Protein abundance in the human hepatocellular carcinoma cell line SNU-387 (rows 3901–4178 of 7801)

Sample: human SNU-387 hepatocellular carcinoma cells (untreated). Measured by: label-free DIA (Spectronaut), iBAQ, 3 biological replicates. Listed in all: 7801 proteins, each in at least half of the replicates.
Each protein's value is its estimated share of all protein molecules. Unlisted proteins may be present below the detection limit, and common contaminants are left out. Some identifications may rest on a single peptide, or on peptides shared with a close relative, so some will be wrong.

- TRIO – Triple functional domain protein [O75962] [7.1 ppm]
- ANAPC16 – Anaphase-promoting complex subunit 16 [Q96DE5] [7.1 ppm]
- PPIL2 – RING-type E3 ubiquitin-protein ligase PPIL2 [Q13356] [7.1 ppm]
- ATP11B – Phospholipid-transporting ATPase IF [Q9Y2G3] [7.1 ppm]
- ASH2L – Set1/Ash2 histone methyltransferase complex subunit ASH2 [Q9UBL3] [7 ppm]
- PHACTR4 – Phosphatase and actin regulator 4 [Q8IZ21] [7 ppm]
- TTC5 – Tetratricopeptide repeat protein 5 [Q8N0Z6] [7 ppm]
- GINS4 – DNA replication complex GINS protein SLD5 [Q9BRT9] [7 ppm]
- VMA12 – Vacuolar ATPase assembly protein VMA12 [Q8N511] [7 ppm]
- CPSF4 – Cleavage and polyadenylation specificity factor subunit 4 [O95639] [7 ppm]
- MOSPD2 – Motile sperm domain-containing protein 2 [Q8NHP6] [7 ppm]
- ANO10 – Anoctamin-10 [Q9NW15] [7 ppm]
- TMEM223 – Transmembrane protein 223 [A0PJW6] [7 ppm]
- AKT2 – RAC-beta serine/threonine-protein kinase [P31751] [7 ppm]
- LAMC1 – Laminin subunit gamma-1 [P11047] [7 ppm]
- PLEKHA5 – Pleckstrin homology domain-containing family A member 5 [Q9HAU0] [7 ppm]
- WASHC2A – WASH complex subunit 2A [Q641Q2] [7 ppm]
- MAN1B1 – Endoplasmic reticulum mannosyl-oligosaccharide 1,2-alpha-mannosidase [Q9UKM7] [7 ppm]
- CAV2 – Caveolin-2 [P51636] [7 ppm]
- GEMIN8 – Gem-associated protein 8 [Q9NWZ8] [7 ppm]
- XRN1 – 5'-3' exoribonuclease 1 [Q8IZH2] [7 ppm]
- RBPJ – Recombining binding protein suppressor of hairless [Q06330] [6.9 ppm]
- AIFM2 – Ferroptosis suppressor protein 1 [Q9BRQ8] [6.9 ppm]
- ABCB7 – Iron-sulfur clusters transporter ABCB7, mitochondrial [O75027] [6.9 ppm]
- RNF5 – E3 ubiquitin-protein ligase RNF5 [Q99942] [6.9 ppm]
- HMGCS2 – Hydroxymethylglutaryl-CoA synthase, mitochondrial [P54868] [6.9 ppm]
- FMC1 – Protein FMC1 homolog [Q96HJ9] [6.9 ppm]
- PPP4R3B – Serine/threonine-protein phosphatase 4 regulatory subunit 3B [Q5MIZ7] [6.9 ppm]
- TPST1 – Protein-tyrosine sulfotransferase 1 [O60507] [6.9 ppm]
- CRELD2 – Protein disulfide isomerase CRELD2 [Q6UXH1] [6.9 ppm]
- ZNF598 – E3 ubiquitin-protein ligase ZNF598 [Q86UK7] [6.9 ppm]
- PHKG2 – Phosphorylase b kinase gamma catalytic chain, liver/testis isoform [P15735] [6.9 ppm]
- SLC44A1 – Choline transporter-like protein 1 [Q8WWI5] [6.9 ppm]
- RDH14 – Retinol dehydrogenase 14 [Q9HBH5] [6.9 ppm]
- CERT1 – Ceramide transfer protein [Q9Y5P4] [6.9 ppm]
- GNA12 – Guanine nucleotide-binding protein subunit alpha-12 [Q03113] [6.9 ppm]
- ZBTB8OS – Protein archease [Q8IWT0] [6.9 ppm]
- MBD3 – Methyl-CpG-binding domain protein 3 [O95983] [6.9 ppm]
- UTP15 – U3 small nucleolar RNA-associated protein 15 homolog [Q8TED0] [6.9 ppm]
- CEMIP2 – Cell surface hyaluronidase CEMIP2 [Q9UHN6] [6.9 ppm]
- MAFF – Transcription factor MafF [Q9ULX9] [6.9 ppm]
- FBXO22 – F-box only protein 22 [Q8NEZ5] [6.9 ppm]
- PPP4R2 – Serine/threonine-protein phosphatase 4 regulatory subunit 2 [Q9NY27] [6.9 ppm]
- UBIAD1 – UbiA prenyltransferase domain-containing protein 1 [Q9Y5Z9] [6.9 ppm]
- DHPS – Deoxyhypusine synthase [P49366] [6.9 ppm]
- DIDO1 – Death-inducer obliterator 1 [Q9BTC0] [6.9 ppm]
- SPICE1 – Spindle and centriole-associated protein 1 [Q8N0Z3] [6.9 ppm]
- EIF5A2 – Eukaryotic translation initiation factor 5A-2 [Q9GZV4] [6.8 ppm]
- KIF2C – Kinesin-like protein KIF2C [Q99661] [6.8 ppm]
- GAP43 – Neuromodulin [P17677] [6.8 ppm]
- ZC3HC1 – Zinc finger C3HC-type protein 1 [Q86WB0] [6.8 ppm]
- BECN1 – Beclin-1 [Q14457] [6.8 ppm]
- TRIM26 – Tripartite motif-containing protein 26 [Q12899] [6.8 ppm]
- MTPAP – Poly(A) RNA polymerase, mitochondrial [Q9NVV4] [6.8 ppm]
- SHCBP1 – SHC SH2 domain-binding protein 1 [Q8NEM2] [6.8 ppm]
- GSK3A – Glycogen synthase kinase-3 alpha [P49840] [6.8 ppm]
- TBCEL – Tubulin-specific chaperone cofactor E-like protein [Q5QJ74] [6.8 ppm]
- MFSD10 – Major facilitator superfamily domain-containing protein 10 [Q14728] [6.8 ppm]
- ANKMY2 – Ankyrin repeat and MYND domain-containing protein 2 [Q8IV38] [6.8 ppm]
- DNAH8 – Dynein axonemal heavy chain 8 [Q96JB1] [6.8 ppm]
- LENG1 – Leukocyte receptor cluster member 1 [Q96BZ8] [6.8 ppm]
- VMA22 – Vacuolar ATPase assembly protein VMA22 [Q96NT0] [6.8 ppm]
- POP1 – Ribonucleases P/MRP protein subunit POP1 [Q99575] [6.8 ppm]
- DLGAP5 – Disks large-associated protein 5 [Q15398] [6.8 ppm]
- RBM15 – RNA-binding protein 15 [Q96T37] [6.8 ppm]
- NIP7 – 60S ribosome subunit biogenesis protein NIP7 homolog [Q9Y221] [6.8 ppm]
- SYMPK – Symplekin [Q92797] [6.8 ppm]
- SLC27A1 – Long-chain fatty acid transport protein 1 [Q6PCB7] [6.8 ppm]
- FBLN7 – Fibulin-7 [Q53RD9] [6.8 ppm]
- VAC14 – Protein VAC14 homolog [Q08AM6] [6.8 ppm]
- PTPN2 – Tyrosine-protein phosphatase non-receptor type 2 [P17706] [6.8 ppm]
- C12orf57 – Protein C10 [Q99622] [6.8 ppm]
- PRC1 – Protein regulator of cytokinesis 1 [O43663] [6.7 ppm]
- COG2 – Conserved oligomeric Golgi complex subunit 2 [Q14746] [6.7 ppm]
- CLPTM1L – Lipid scramblase CLPTM1L [Q96KA5] [6.7 ppm]
- SIL1 – Nucleotide exchange factor SIL1 [Q9H173] [6.7 ppm]
- RRP7A – Ribosomal RNA-processing protein 7 homolog A [Q9Y3A4] [6.7 ppm]
- LRWD1 – Leucine-rich repeat and WD repeat-containing protein 1 [Q9UFC0] [6.7 ppm]
- ATPAF1 – ATP synthase mitochondrial F1 complex assembly factor 1 [Q5TC12] [6.7 ppm]
- VPS16 – Vacuolar protein sorting-associated protein 16 homolog [Q9H269] [6.7 ppm]
- SPNS1 – Protein spinster homolog 1 [Q9H2V7] [6.7 ppm]
- PPP1R21 – Protein phosphatase 1 regulatory subunit 21 [Q6ZMI0] [6.7 ppm]
- SELENOH – Selenoprotein H [Q8IZQ5] [6.7 ppm]
- ENO3 – Beta-enolase [P13929] [6.7 ppm]
- FOSL1 – Fos-related antigen 1 [P15407] [6.7 ppm]
- RPL26L1 – Ribosomal protein uL24-like [Q9UNX3] [6.7 ppm]
- FNBP1 – Formin-binding protein 1 [Q96RU3] [6.7 ppm]
- PTGR2 – Prostaglandin reductase 2 [Q8N8N7] [6.7 ppm]
- CTNNBIP1 – Beta-catenin-interacting protein 1 [Q9NSA3] [6.7 ppm]
- SLC29A1 – Equilibrative nucleoside transporter 1 [Q99808] [6.7 ppm]
- XIAP – E3 ubiquitin-protein ligase XIAP [P98170] [6.7 ppm]
- SIRT2 – NAD-dependent protein deacetylase sirtuin-2 [Q8IXJ6] [6.7 ppm]
- WDR74 – WD repeat-containing protein 74 [Q6RFH5] [6.7 ppm]
- SMPD4 – Sphingomyelin phosphodiesterase 4 [Q9NXE4] [6.7 ppm]
- RETSAT – All-trans-retinol 13,14-reductase [Q6NUM9] [6.7 ppm]
- PYCR3 – Pyrroline-5-carboxylate reductase 3 [Q53H96] [6.7 ppm]
- ERF – ETS domain-containing transcription factor ERF [P50548] [6.7 ppm]
- MAL2 – Protein MAL2 [Q969L2] [6.7 ppm]
- RNGTT – mRNA-capping enzyme [O60942] [6.7 ppm]
- NUSAP1 – Nucleolar and spindle-associated protein 1 [Q9BXS6] [6.7 ppm]
- MRGBP – MRG/MORF4L-binding protein [Q9NV56] [6.6 ppm]
- NUDT16L1 – Tudor-interacting repair regulator protein [Q9BRJ7] [6.6 ppm]
- DEGS1 – Sphingolipid delta(4)-desaturase DES1 [O15121] [6.6 ppm]
- EXOSC9 – Exosome complex component RRP45 [Q06265] [6.6 ppm]
- SNX33 – Sorting nexin-33 [Q8WV41] [6.6 ppm]
- ARMC8 – Armadillo repeat-containing protein 8 [Q8IUR7] [6.6 ppm]
- CA12 – Carbonic anhydrase 12 [O43570] [6.6 ppm]
- ACSS3 – Acyl-CoA synthetase short-chain family member 3, mitochondrial [Q9H6R3] [6.6 ppm]
- TRIP4 – Activating signal cointegrator 1 [Q15650] [6.6 ppm]
- NOS1AP – Carboxyl-terminal PDZ ligand of neuronal nitric oxide synthase protein [O75052] [6.6 ppm]
- FAM162A – Protein FAM162A [Q96A26] [6.6 ppm]
- DMAP1 – DNA methyltransferase 1-associated protein 1 [Q9NPF5] [6.6 ppm]
- IFT74 – Intraflagellar transport protein 74 homolog [Q96LB3] [6.6 ppm]
- TEX36 – Testis-expressed protein 36 [Q5VZQ5] [6.6 ppm, detected in 2 of 3]
- KCMF1 – E3 ubiquitin-protein ligase KCMF1 [Q9P0J7] [6.6 ppm]
- CEP131 – Centrosomal protein of 131 kDa [Q9UPN4] [6.6 ppm]
- B3GLCT – Beta-1,3-glucosyltransferase [Q6Y288] [6.6 ppm]
- SCAF8 – SR-related and CTD-associated factor 8 [Q9UPN6] [6.6 ppm]
- WASHC5 – WASH complex subunit 5 [Q12768] [6.6 ppm]
- RNF113A – E3 ubiquitin-protein ligase RNF113A [O15541] [6.6 ppm]
- OGFRL1 – Opioid growth factor receptor-like protein 1 [Q5TC84] [6.6 ppm]
- ATXN2 – Ataxin-2 [Q99700] [6.6 ppm]
- PIGU – GPI-anchor transamidase component PIGU [Q9H490] [6.5 ppm]
- MCL1 – Induced myeloid leukemia cell differentiation protein Mcl-1 [Q07820] [6.5 ppm]
- TANC1 – Protein TANC1 [Q9C0D5] [6.5 ppm]
- WARS2 – Tryptophan--tRNA ligase, mitochondrial [Q9UGM6] [6.5 ppm]
- GGACT – Gamma-glutamylaminecyclotransferase [Q9BVM4] [6.5 ppm]
- MIB1 – E3 ubiquitin-protein ligase MIB1 [Q86YT6] [6.5 ppm]
- ELMO2 – Engulfment and cell motility protein 2 [Q96JJ3] [6.5 ppm]
- PKN1 – Serine/threonine-protein kinase N1 [Q16512] [6.5 ppm]
- DTX3L – E3 ubiquitin-protein ligase DTX3L [Q8TDB6] [6.5 ppm]
- UBQLN4 – Ubiquilin-4 [Q9NRR5] [6.5 ppm]
- NAT14 – Probable N-acetyltransferase 14 [Q8WUY8] [6.5 ppm]
- MTIF2 – Translation initiation factor IF-2, mitochondrial [P46199] [6.5 ppm]
- ACD – Adrenocortical dysplasia protein homolog [Q96AP0] [6.5 ppm]
- AIRIM – AFG2-interacting ribosome maturation factor [Q9NX04] [6.5 ppm]
- DHX30 – ATP-dependent RNA helicase DHX30 [Q7L2E3] [6.5 ppm]
- SYNE3 – Nesprin-3 [Q6ZMZ3] [6.5 ppm]
- TCF25 – Ribosome quality control complex subunit TCF25 [Q9BQ70] [6.5 ppm]
- MVK – Mevalonate kinase [Q03426] [6.4 ppm]
- MTCL1 – Microtubule cross-linking factor 1 [Q9Y4B5] [6.4 ppm]
- MICALL1 – MICAL-like protein 1 [Q8N3F8] [6.4 ppm]
- RABEP1 – Rab GTPase-binding effector protein 1 [Q15276] [6.4 ppm]
- PDPK1 – 3-phosphoinositide-dependent protein kinase 1 [O15530] [6.4 ppm]
- FDX1 – Adrenodoxin, mitochondrial [P10109] [6.4 ppm]
- EXOSC7 – Exosome complex component RRP42 [Q15024] [6.4 ppm]
- THG1L – Probable tRNA(His) guanylyltransferase [Q9NWX6] [6.4 ppm]
- HSDL1 – Inactive hydroxysteroid dehydrogenase-like protein 1 [Q3SXM5] [6.4 ppm]
- C1GALT1 – Glycoprotein-N-acetylgalactosamine 3-beta-galactosyltransferase 1 [Q9NS00] [6.4 ppm]
- VPS37B – Vacuolar protein sorting-associated protein 37B [Q9H9H4] [6.4 ppm]
- AGA – N(4)-(beta-N-acetylglucosaminyl)-L-asparaginase [P20933] [6.4 ppm]
- BLOC1S2 – Biogenesis of lysosome-related organelles complex 1 subunit 2 [Q6QNY1] [6.4 ppm]
- DNAJC5 – DnaJ homolog subfamily C member 5 [Q9H3Z4] [6.4 ppm]
- SLC25A20 – Mitochondrial carnitine/acylcarnitine carrier protein [O43772] [6.4 ppm]
- ASF1A – Histone chaperone ASF1A [Q9Y294] [6.4 ppm]
- PLSCR1 – Phospholipid scramblase 1 [O15162] [6.4 ppm]
- CDK7 – Cyclin-dependent kinase 7 [P50613] [6.4 ppm]
- SCLY – Selenocysteine lyase [Q96I15] [6.4 ppm]
- CDK16 – Cyclin-dependent kinase 16 [Q00536] [6.4 ppm]
- OTUD6B – Deubiquitinase OTUD6B [Q8N6M0] [6.3 ppm]
- MORF4L1 – Mortality factor 4-like protein 1 [Q9UBU8] [6.3 ppm]
- SLC12A2 – Solute carrier family 12 member 2 [P55011] [6.3 ppm]
- TOR1A – Torsin-1A [O14656] [6.3 ppm]
- RBM34 – RNA-binding protein 34 [P42696] [6.3 ppm]
- BRAT1 – Integrator complex assembly factor BRAT1 [Q6PJG6] [6.3 ppm]
- TAB2 – TGF-beta-activated kinase 1 and MAP3K7-binding protein 2 [Q9NYJ8] [6.3 ppm]
- NUMBL – Numb-like protein [Q9Y6R0] [6.3 ppm]
- TDRD7 – Tudor domain-containing protein 7 [Q8NHU6] [6.3 ppm]
- POLA2 – DNA polymerase alpha subunit B [Q14181] [6.3 ppm]
- HSPA13 – Heat shock 70 kDa protein 13 [P48723] [6.3 ppm]
- LDLR – Low-density lipoprotein receptor [P01130] [6.3 ppm]
- KCTD5 – BTB/POZ domain-containing protein KCTD5 [Q9NXV2] [6.3 ppm]
- UGGT2 – UDP-glucose:glycoprotein glucosyltransferase 2 [Q9NYU1] [6.3 ppm]
- NSUN4 – 5-cytosine rRNA methyltransferase NSUN4 [Q96CB9] [6.3 ppm]
- TBC1D22A – TBC1 domain family member 22A [Q8WUA7] [6.3 ppm]
- LLGL1 – Lethal(2) giant larvae protein homolog 1 [Q15334] [6.3 ppm]
- MCAT – Malonyl-CoA-acyl carrier protein transacylase, mitochondrial [Q8IVS2] [6.3 ppm]
- CEBPG – CCAAT/enhancer-binding protein gamma [P53567] [6.3 ppm, detected in 2 of 3]
- LYAR – Cell growth-regulating nucleolar protein [Q9NX58] [6.3 ppm]
- TAOK1 – Serine/threonine-protein kinase TAO1 [Q7L7X3] [6.3 ppm]
- VPS35L – VPS35 endosomal protein-sorting factor-like [Q7Z3J2] [6.3 ppm]
- EEFSEC – Selenocysteine-specific elongation factor [P57772] [6.3 ppm]
- TSPAN3 – Tetraspanin-3 [O60637] [6.3 ppm]
- POTEJ – POTE ankyrin domain family member J [P0CG39] [6.2 ppm]
- GALNT5 – Polypeptide N-acetylgalactosaminyltransferase 5 [Q7Z7M9] [6.2 ppm]
- CCDC80 – Coiled-coil domain-containing protein 80 [Q76M96] [6.2 ppm]
- DBR1 – Lariat debranching enzyme [Q9UK59] [6.2 ppm]
- PM20D2 – Xaa-Arg dipeptidase [Q8IYS1] [6.2 ppm]
- LOXL2 – Lysyl oxidase homolog 2 [Q9Y4K0] [6.2 ppm]
- HS1BP3 – HCLS1-binding protein 3 [Q53T59] [6.2 ppm]
- TMEM120A – Transmembrane protein 120A [Q9BXJ8] [6.2 ppm]
- PHLDB1 – Pleckstrin homology-like domain family B member 1 [Q86UU1] [6.2 ppm]
- THOC5 – THO complex subunit 5 [Q13769] [6.2 ppm]
- NFKBIB – NF-kappa-B inhibitor beta [Q15653] [6.2 ppm]
- STX6 – Syntaxin-6 [O43752] [6.2 ppm]
- AGL – Glycogen debranching enzyme [P35573] [6.2 ppm]
- CUEDC1 – CUE domain-containing protein 1 [Q9NWM3] [6.2 ppm]
- VPS11 – Vacuolar protein sorting-associated protein 11 homolog [Q9H270] [6.2 ppm]
- OSBPL2 – Oxysterol-binding protein-related protein 2 [Q9H1P3] [6.2 ppm]
- NGLY1 – Peptide-N(4)-(N-acetyl-beta-glucosaminyl)asparagine amidase [Q96IV0] [6.2 ppm]
- PRPH – Peripherin [P41219] [6.2 ppm]
- DYNLT1 – Dynein light chain Tctex-type 1 [P63172] [6.2 ppm]
- RSF1 – Remodeling and spacing factor 1 [Q96T23] [6.2 ppm]
- YIF1B – Protein YIF1B [Q5BJH7] [6.2 ppm]
- SMARCD1 – SWI/SNF-related matrix-associated actin-dependent regulator of chromatin subfamily D member 1 [Q96GM5] [6.2 ppm]
- CCNYL1 – Cyclin-Y-like protein 1 [Q8N7R7] [6.2 ppm]
- EHBP1 – EH domain-binding protein 1 [Q8NDI1] [6.2 ppm]
- NOP14 – Nucleolar protein 14 [P78316] [6.2 ppm]
- COX17 – Cytochrome c oxidase copper chaperone [Q14061] [6.2 ppm]
- CHD1L – Chromodomain-helicase-DNA-binding protein 1-like [Q86WJ1] [6.1 ppm]
- ITGB3 – Integrin beta-3 [P05106] [6.1 ppm]
- BLOC1S5 – Biogenesis of lysosome-related organelles complex 1 subunit 5 [Q8TDH9] [6.1 ppm]
- ZGPAT – Zinc finger CCCH-type with G patch domain-containing protein [Q8N5A5] [6.1 ppm]
- RRP36 – Ribosomal RNA processing protein 36 homolog [Q96EU6] [6.1 ppm]
- ITGA11 – Integrin alpha-11 [Q9UKX5] [6.1 ppm]
- ETNPPL – Ethanolamine-phosphate phospho-lyase [Q8TBG4] [6.1 ppm]
- VCAM1 – Vascular cell adhesion protein 1 [P19320] [6.1 ppm]
- C6orf120 – UPF0669 protein C6orf120 [Q7Z4R8] [6.1 ppm]
- MRPL34 – Large ribosomal subunit protein bL34m [Q9BQ48] [6.1 ppm]
- ELP5 – Elongator complex protein 5 [Q8TE02] [6.1 ppm]
- DNAJC25 – DnaJ homolog subfamily C member 25 [Q9H1X3] [6.1 ppm]
- CHMP4C – Charged multivesicular body protein 4c [Q96CF2] [6.1 ppm, detected in 2 of 3]
- KRI1 – Protein KRI1 homolog [Q8N9T8] [6.1 ppm]
- ISCU – Iron-sulfur cluster assembly enzyme ISCU [Q9H1K1] [6.1 ppm]
- VAMP4 – Vesicle-associated membrane protein 4 [O75379] [6.1 ppm]
- KNL1 – Outer kinetochore KNL1 complex subunit KNL1 [Q8NG31] [6.1 ppm]
- MINDY3 – Ubiquitin carboxyl-terminal hydrolase MINDY-3 [Q9H8M7] [6.1 ppm]
- NAA30 – N-alpha-acetyltransferase 30 [Q147X3] [6.1 ppm]
- ZNF830 – Zinc finger protein 830 [Q96NB3] [6.1 ppm]
- ARHGAP12 – Rho GTPase-activating protein 12 [Q8IWW6] [6.1 ppm]
- SYTL4 – Synaptotagmin-like protein 4 [Q96C24] [6 ppm]
- LACTB2 – Endoribonuclease LACTB2 [Q53H82] [6 ppm]
- TRMT1 – tRNA (guanine(26)-N(2))-dimethyltransferase [Q9NXH9] [6 ppm]
- SLC12A4 – Solute carrier family 12 member 4 [Q9UP95] [6 ppm]
- BORCS5 – BLOC-1-related complex subunit 5 [Q969J3] [6 ppm]
- STXBP5 – Syntaxin-binding protein 5 [Q5T5C0] [6 ppm]
- LGALSL – Galectin-related protein [Q3ZCW2] [6 ppm]
- C4orf36 – Uncharacterized protein C4orf36 [Q96KX1] [6 ppm]
- PDCD4 – Programmed cell death protein 4 [Q53EL6] [6 ppm]
- SRPK2 – SRSF protein kinase 2 [P78362] [6 ppm]
- DDX20 – Probable ATP-dependent RNA helicase DDX20 [Q9UHI6] [6 ppm]
- SEMA3C – Semaphorin-3C [Q99985] [6 ppm]
- TFPI – Tissue factor pathway inhibitor [P10646] [6 ppm]
- TAF7 – Transcription initiation factor TFIID subunit 7 [Q15545] [6 ppm]
- AKAP8 – A-kinase anchor protein 8 [O43823] [6 ppm]
- CHCHD4 – Mitochondrial intermembrane space import and assembly protein 40 [Q8N4Q1] [6 ppm]
- STK10 – Serine/threonine-protein kinase 10 [O94804] [6 ppm]
- EFR3A – Protein EFR3 homolog A [Q14156] [6 ppm]
- AURKAIP1 – Small ribosomal subunit protein mS38 [Q9NWT8] [6 ppm]
- NOTCH2 – Neurogenic locus notch homolog protein 2 [Q04721] [6 ppm]
- ISCA1 – Iron-sulfur cluster assembly 1 homolog, mitochondrial [Q9BUE6] [6 ppm]
- RETREG2 – Reticulophagy regulator 2 [Q8NC44] [6 ppm]
- GCC2 – GRIP and coiled-coil domain-containing protein 2 [Q8IWJ2] [6 ppm]
- EML3 – Echinoderm microtubule-associated protein-like 3 [Q32P44] [5.9 ppm]
- AVEN – Cell death regulator Aven [Q9NQS1] [5.9 ppm]
- HEATR3 – HEAT repeat-containing protein 3 [Q7Z4Q2] [5.9 ppm]
- MED4 – Mediator of RNA polymerase II transcription subunit 4 [Q9NPJ6] [5.9 ppm]
- LRRC1 – Leucine-rich repeat-containing protein 1 [Q9BTT6] [5.9 ppm]
- CBX8 – Chromobox protein homolog 8 [Q9HC52] [5.9 ppm]
- GRN – Progranulin [P28799] [5.9 ppm]
- TADA3 – Transcriptional adapter 3 [O75528] [5.9 ppm]
- EGLN1 – Egl nine homolog 1 [Q9GZT9] [5.9 ppm]
- TUSC2 – Tumor suppressor candidate 2 [O75896] [5.9 ppm]
- CDCA3 – Cell division cycle-associated protein 3 [Q99618] [5.9 ppm]
- PWP2 – Periodic tryptophan protein 2 homolog [Q15269] [5.9 ppm]
- MFN1 – Mitofusin-1 [Q8IWA4] [5.9 ppm]
- PLK1 – Serine/threonine-protein kinase PLK1 [P53350] [5.9 ppm]
- SUMO3 – Small ubiquitin-related modifier 3 [P55854] [5.9 ppm]
- AAGAB – Alpha- and gamma-adaptin-binding protein p34 [Q6PD74] [5.9 ppm]
- TIMM29 – Mitochondrial import inner membrane translocase subunit Tim29 [Q9BSF4] [5.9 ppm]
- PRR11 – Proline-rich protein 11 [Q96HE9] [5.9 ppm]
- CDA – Cytidine deaminase [P32320] [5.9 ppm]
- PPAN – Suppressor of SWI4 1 homolog [Q9NQ55] [5.9 ppm]
- BCS1L – Mitochondrial chaperone BCS1 [Q9Y276] [5.9 ppm]
- CEACAM7 – Cell adhesion molecule CEACAM7 [Q14002] [5.9 ppm]
- SLC38A10 – Solute carrier family 38 member 10 [Q9HBR0] [5.9 ppm]
- ERCC6L – DNA excision repair protein ERCC-6-like [Q2NKX8] [5.9 ppm]
- KDM3B – Lysine-specific demethylase 3B [Q7LBC6] [5.9 ppm]